Small-molecule composition of A375 human melanoma xenograft tumours in mice on a control diet

Tumours grown in immunocompromised mice from A375, a BRAF-mutant human melanoma line, were snap-frozen and homogenised in ethanol-phosphate buffer. The extracts were measured with a targeted panel of amino acids, amines, organic acids, bile acids and fatty acids. The animals were fed a standard control diet.

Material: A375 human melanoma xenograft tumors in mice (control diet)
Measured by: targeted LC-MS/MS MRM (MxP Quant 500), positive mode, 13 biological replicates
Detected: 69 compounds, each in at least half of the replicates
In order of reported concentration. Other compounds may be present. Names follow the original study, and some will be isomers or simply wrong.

rank	name
1	Lactic acid
2	Glutamic acid
3	Taurine
4	Alanine
5	Glycine
6	Proline
7	Glutamine
8	Threonine
9	Lysine
10	Valine
11	Aspartic acid
12	Leucine
13	Cysteine
14	Serine
15	Choline
16	Tyrosine
17	Histidine
18	Phenylalanine
19	Oleic acid
20	Citrulline
21	Asparagine
22	Isoleucine
23	Methionine
24	Hypoxanthine
25	Succinic acid
26	Tryptophan
27	Ornithine
28	trans-4-Hydroxyproline
29	Creatinine
30	beta-Alanine
31	Arginine
32	Betaine
33	Xanthine
34	Arachidonic acid
35	2-Aminoadipic acid
36	Spermidine
37	2-Aminobutyric acid
38	Linoleic acid
39	DHA
40	Homocysteine
41	3-Hydroxyglutaric acid
42	Putrescine
43	FA 20:2
44	1-Methylhistidine
45	FA 21:1
46	Spermine
47	Dimethylarginine
48	Sarcosine
49	3-Methylhistidine
50	GABA
51	5-Aminopentanoic acid
52	Histamine
53	Methionine sulfoxide
54	Proline betaine
55	Eicosatrienoic acid
56	Tauromuricholic acid
57	Taurocholic acid
58	Indoxyl sulfate
59	cis-Aconitic acid
60	Carnosine
61	p-Cresol sulfate
62	SDMA
63	Anserine
64	Serotonin
65	Cystine
66	Homoarginine
67	Phenylacetylglycine
68	3-Aminobutyric acid
69	Taurodeoxycholic acid

Lactic acid dominates, followed by glutamic acid, taurine and alanine, a pattern typical of glycolytic tumour tissue. Lactate can also build up in the minutes after excision, before freezing. Xenografts contain mouse stroma and blood, so bile acids and other host-derived metabolites at trace levels probably come from circulation.